## Glycine max Nucleosome assembly protein (I1L1J3)

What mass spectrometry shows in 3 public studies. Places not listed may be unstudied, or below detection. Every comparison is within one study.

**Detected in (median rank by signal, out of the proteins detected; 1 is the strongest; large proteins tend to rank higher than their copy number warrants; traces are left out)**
alternative protein food  #1600 of 4300 (1 study)
seed  #1700 of 3500 (1 study)
leaf  #3700 of 7200 (1 study)